# phuT Heme-transport protein, PhuT, Pseudomonas aeruginosa

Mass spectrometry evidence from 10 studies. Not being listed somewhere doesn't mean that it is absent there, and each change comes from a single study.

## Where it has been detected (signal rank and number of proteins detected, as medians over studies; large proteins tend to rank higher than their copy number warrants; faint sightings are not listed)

* pellicle biofilm [no. 550 of 1800 (1 study)]
* cultured cells [no. 1500 of 3300 (9 studies, middle half 880 to 1800)]
* intracellular in epithelial cells (Pseudomonas aeruginosa with Homo sapiens) [no. 2200 of 4200 (1 study)]

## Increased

* hydrogen peroxide (2 h) vs untreated 2 h control — Pseudomonas aeruginosa clinical isolate LESB58 grown in cation-adjusted Mueller-Hinton broth — 6.1-fold (n=4)
* analog C01 vs 3O-C12-HSL — extracellular proteins from Pseudomonas aeruginosa PA14 cultures in minimal medium — 4.1-fold (n=6)
* nutrient-replete growth vs 48 h nitrogen starvation — Pseudomonas aeruginosa UCBPP-PA14 cells in MOPS minimal medium — 1.9-fold (n=4)

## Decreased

* aztreonam (4 h) vs untreated 4 h control — Pseudomonas aeruginosa clinical isolate LESB58 grown in cation-adjusted Mueller-Hinton broth — 9.5-fold (n=4)
* piperacillin (4 h) vs untreated 4 h control — Pseudomonas aeruginosa clinical isolate LESB58 grown in cation-adjusted Mueller-Hinton broth — 5.3-fold (n=4)